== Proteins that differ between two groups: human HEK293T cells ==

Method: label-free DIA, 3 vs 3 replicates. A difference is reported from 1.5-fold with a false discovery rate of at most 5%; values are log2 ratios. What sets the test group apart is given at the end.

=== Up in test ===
- PCK2 [Q16822]  +2.5, 3/3 agree, q=8e-06
- SELENOH [Q8IZQ5]  +2.1, 3/3 agree, q=0.0002
- FTL [P02792]  +1.9, 3/3 agree, q=0.04
- ANXA1 [P04083]  +1.5, 3/3 agree, q=0.0004
- CDC42EP1 [Q00587]  +1.4, 3/3 agree, q=5e-05
- JUN [P05412]  +1.4, 3/3 agree, q=2e-05
- CTH [P32929]  +1.4, 3/3 agree, q=2e-05
- TMEM177 [Q53S58]  +1.3, 3/3 agree, q=0.0002
- KIF5A [Q12840]  +1.2, 2/2 agree, q=0.004
- RHOB [P62745]  +1.2, 3/3 agree, q=5e-05
- EMP3 [P54852]  +1.2, 3/3 agree, q=0.002
- SERAC1 [Q96JX3]  +1.2, 2/2 agree, q=0.002
- ACY1 [Q03154]  +1.1, 3/3 agree, q=0.002
- ASNS [P08243]  +1.1, 3/3 agree, q=4e-05
- IVNS1ABP [Q9Y6Y0]  +1.1, 3/3 agree, q=0.0005
- GPX1 [P07203]  +1.1, 3/3 agree, q=4e-05
- TIGD1 [Q96MW7]  +1.1, 3/3 agree, q=0.0005
- ALDH1L2 [Q3SY69]  +1.1, 3/3 agree, q=4e-05
- SELENOF [O60613]  +1.1, 3/3 agree, q=0.0006
- ABCA3 [Q99758]  +1.0, 3/3 agree, q=0.006
- SLC1A4 [P43007]  +1.0, 3/3 agree, q=0.0004
- ASMTL [O95671]  +1.0, 3/3 agree, q=0.0006
- PSAT1 [Q9Y617]  +1.0, 3/3 agree, q=5e-05
- GPT2 [Q8TD30]  +1.0, 3/3 agree, q=5e-05
- SLC7A5 [Q01650]  +1.0, 3/3 agree, q=0.0001
- GOLM1 [Q8NBJ4]  +0.9, 3/3 agree, q=0.001
- UXS1 [Q8NBZ7]  +0.9, 2/2 agree, q=0.02
- GLT8D1 [Q68CQ7]  +0.9, 3/3 agree, q=0.001
- LARP6 [Q9BRS8]  +0.9, 3/3 agree, q=0.01
- DHRS13 [Q6UX07]  +0.9, 3/3 agree, q=0.005
- SDSL [Q96GA7]  +0.9, 3/3 agree, q=0.0006
- MORC4 [Q8TE76]  +0.9, 3/3 agree, q=0.02
- SLC25A40 [Q8TBP6]  +0.9, 3/3 agree, q=0.02
- TMBIM6 [P55061]  +0.9, 3/3 agree, q=0.002
- ALAS1 [P13196]  +0.9, 3/3 agree, q=0.004
- RPS19BP1 [Q86WX3]  +0.9, 3/3 agree, q=0.001
- PYCR1 [P32322]  +0.9, 3/3 agree, q=8e-05
- MGAT5 [Q09328]  +0.9, 3/3 agree, q=0.003
- CHCHD2 [Q9Y6H1]  +0.8, 3/3 agree, q=0.002
- SH3BP4 [Q9P0V3]  +0.8, 3/3 agree, q=0.0004
- SLC3A2 [P08195]  +0.8, 3/3 agree, q=0.0001
- GPCPD1 [Q9NPB8]  +0.8, 3/3 agree, q=0.002
- KHDRBS3 [O75525]  +0.8, 3/3 agree, q=0.0004
- PFKP [Q01813]  +0.8, 3/3 agree, q=0.0001
- GPX4 [P36969]  +0.8, 3/3 agree, q=0.0002
- PHF21A [Q96BD5]  +0.8, 3/3 agree, q=0.02
- EIF4EBP1 [Q13541]  +0.8, 3/3 agree, q=0.02
- GPSM1 [Q86YR5]  +0.8, 3/3 agree, q=0.0009
- RUSF1 [Q96GQ5]  +0.7, 3/3 agree, q=0.01
- MYD88 [Q99836]  +0.7, 2/2 agree, q=0.04
- ACSF2 [Q96CM8]  +0.7, 3/3 agree, q=0.003
- MYEF2 [Q9P2K5]  +0.7, 3/3 agree, q=0.002
- ITGA4 [P13612]  +0.7, 3/3 agree, q=0.002
- ASS1 [P00966]  +0.7, 3/3 agree, q=0.0002
- CETN3 [O15182]  +0.7, 3/3 agree, q=0.02
- DMAC1 [Q96GE9]  +0.7, 3/3 agree, q=0.02
- ADA [P00813]  +0.7, 3/3 agree, q=0.003
- SHMT2 [P34897]  +0.7, 3/3 agree, q=0.0002
- MDP1 [Q86V88]  +0.7, 3/3 agree, q=0.0007
- EPHA2 [P29317]  +0.7, 3/3 agree, q=0.02
- DOCK6 [Q96HP0]  +0.7, 3/3 agree, q=0.006
- BPNT2 [Q9NX62]  +0.7, 3/3 agree, q=0.02
- AIF1L [Q9BQI0]  +0.7, 3/3 agree, q=0.04
- RTN4IP1 [Q8WWV3]  +0.7, 3/3 agree, q=0.02
- PSPH [P78330]  +0.6, 3/3 agree, q=0.0003
- CDH2 [P19022]  +0.6, 3/3 agree, q=0.0007
- CNRIP1 [Q96F85]  +0.6, 3/3 agree, q=0.004
- SPICE1 [Q8N0Z3]  +0.6, 3/3 agree, q=0.003
- MTHFD2 [P13995]  +0.6, 3/3 agree, q=0.001
- PYCR2 [Q96C36]  +0.6, 3/3 agree, q=0.0003
- SH3KBP1 [Q96B97]  +0.6, 3/3 agree, q=0.003
- MACROD1 [Q9BQ69]  +0.6, 3/3 agree, q=0.0003
- TAGLN2 [P37802]  +0.6, 3/3 agree, q=0.0004
- ACSS1 [Q9NUB1]  +0.6, 3/3 agree, q=0.004
- BCAT1 [P54687]  +0.6, 3/3 agree, q=0.0003
- ITPRIP [Q8IWB1]  +0.6, 3/3 agree, q=0.01
- MRC2 [Q9UBG0]  +0.6, 3/3 agree, q=0.007
- CTSC [P53634]  +0.6, 3/3 agree, q=0.001
- ITGA5 [P08648]  +0.6, 3/3 agree, q=0.007
- KIAA1191 [Q96A73]  +0.6, 3/3 agree, q=0.002
- ARG2 [P78540]  +0.6, 3/3 agree, q=0.0003
- DDHD1 [Q8NEL9]  +0.6, 3/3 agree, q=0.02

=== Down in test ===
- DCUN1D4 [Q92564]  -2.8, 3/3 agree, q=0.001
- NDUFB8 [O95169]  -2.7, 3/3 agree, q=2e-05
- NDUFB3 [O43676]  -2.1, 3/3 agree, q=5e-05
- NDUFA7 [O95182]  -2.1, 2/2 agree, q=0.0003
- NDUFB9 [Q9Y6M9]  -2.1, 2/2 agree, q=0.0004
- NDUFA12 [Q9UI09]  -1.9, 3/3 agree, q=0.0001
- VEZT [Q9HBM0]  -1.9, 3/3 agree, q=0.02
- PDRG1 [Q9NUG6]  -1.8, 3/3 agree, q=0.005
- NDUFS1 [P28331]  -1.5, 3/3 agree, q=2e-05
- NDFIP1 [Q9BT67]  -1.5, 3/3 agree, q=0.009
- KAT5 [Q92993]  -1.5, 2/2 agree, q=0.04
- PCLAF [Q15004]  -1.5, 2/2 agree, q=0.0004
- NDUFA2 [O43678]  -1.5, 3/3 agree, q=5e-05
- IREB2 [P48200]  -1.4, 3/3 agree, q=0.0004
- GPAM [Q9HCL2]  -1.4, 3/3 agree, q=0.003
- SLC26A6 [Q9BXS9]  -1.3, 2/2 agree, q=0.002
- NDUFA9 [Q16795]  -1.3, 3/3 agree, q=4e-05
- NDUFV1 [P49821]  -1.3, 3/3 agree, q=2e-05
- CHKA [P35790]  -1.3, 2/2 agree, q=0.001
- NDUFB4 [O95168]  -1.3, 3/3 agree, q=0.0006
- NDUFV2 [P19404]  -1.2, 3/3 agree, q=4e-05
- CSPP1 [Q1MSJ5]  -1.2, 2/2 agree, q=0.01
- GAS1 [P54826]  -1.2, 3/3 agree, q=0.02
- GJC1 [P36383]  -1.2, 2/2 agree, q=0.01
- MEA1 [Q16626]  -1.1, 3/3 agree, q=0.001
- MRFAP1 [Q9Y605]  -1.1, 3/3 agree, q=0.0002
- MT-ND5 [P03915]  -1.1, 2/2 agree, q=0.004
- UBL5 [Q9BZL1]  -1.0, 3/3 agree, q=0.0003
- FBXO28 [Q9NVF7]  -1.0, 3/3 agree, q=0.0002
- SLC1A3 [P43003]  -1.0, 3/3 agree, q=0.0003
- NDUFA11 [Q86Y39]  -0.9, 3/3 agree, q=6e-05
- NDUFS6 [O75380]  -0.9, 3/3 agree, q=0.01
- E2F4 [Q16254]  -0.9, 2/2 agree, q=0.02
- ETNK1 [Q9HBU6]  -0.9, 3/3 agree, q=0.0003
- BCL2L12 [Q9HB09]  -0.9, 3/3 agree, q=0.0009
- ARHGEF6 [Q15052]  -0.8, 3/3 agree, q=0.03
- ALG11 [Q2TAA5]  -0.8, 2/2 agree, q=0.01
- USP33 [Q8TEY7]  -0.8, 3/3 agree, q=0.003
- NDUFV3 [P56181]  -0.8, 3/3 agree, q=0.002
- SCD [O00767]  -0.8, 3/3 agree, q=0.0007
- CAPN7 [Q9Y6W3]  -0.8, 3/3 agree, q=0.009
- MORF4L1 [Q9UBU8]  -0.8, 3/3 agree, q=0.0004
- SLC38A2 [Q96QD8]  -0.7, 3/3 agree, q=0.003
- TSPAN3 [O60637]  -0.7, 3/3 agree, q=0.001
- ARMC5 [Q96C12]  -0.7, 3/3 agree, q=0.01
- GTPBP6 [O43824]  -0.7, 3/3 agree, q=0.0002
- COL18A1 [P39060]  -0.7, 2/2 agree, q=0.04
- EIF4EBP2 [Q13542]  -0.7, 3/3 agree, q=0.01
- TDG [Q13569]  -0.7, 2/2 agree, q=0.001
- SMYD3 [Q9H7B4]  -0.7, 3/3 agree, q=0.0007
- EIF1 [P41567]  -0.7, 3/3 agree, q=0.003
- RGPD5 [Q99666]  -0.7, 3/3 agree, q=0.003
- TRIM26 [Q12899]  -0.7, 3/3 agree, q=0.0009
- MORF4L2 [Q15014]  -0.7, 3/3 agree, q=0.0003
- CRIPT [Q9P021]  -0.6, 3/3 agree, q=0.003
- SLC4A2 [P04920]  -0.6, 3/3 agree, q=0.002
- HPSE [Q9Y251]  -0.6, 2/2 agree, q=0.03
- HMGCS1 [Q01581]  -0.6, 3/3 agree, q=0.0003
- NUCB1 [Q02818]  -0.6, 3/3 agree, q=0.0003
- ZIC2 [O95409]  -0.6, 3/3 agree, q=0.0003
- CD63 [P08962]  -0.6, 3/3 agree, q=0.01
- TSPYL1 [Q9H0U9]  -0.6, 3/3 agree, q=0.0009
- ROBO1 [Q9Y6N7]  -0.6, 3/3 agree, q=0.006
- H1-3 [P16402]  -0.6, 3/3 agree, q=0.03
- TRPS1 [Q9UHF7]  -0.6, 2/2 agree, q=0.01
- NDUFA6 [P56556]  -0.6, 3/3 agree, q=0.001

What differed: NDUFB3 knockout vs wild type. NDUFB3 is an accessory subunit in the distal membrane arm of mitochondrial complex I. HEK293T cells lacking NDUFB3 were made with CRISPR-Cas9 and compared with the parental line.

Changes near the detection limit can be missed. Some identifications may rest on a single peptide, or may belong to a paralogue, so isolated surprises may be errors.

NDUFB8, NDUFB9, NDUFB4 and MT-ND5, neighbours of NDUFB3 in the membrane arm, fall along with NDUFB3 itself, while the distal-arm assembly factor DMAC1 rises slightly. Ferritin light chain and amino-acid stress enzymes such as PCK2, ASNS and PSAT1 increase. Strong changes unrelated to complex I, such as the drop in DCUN1D4, may come from this particular clone.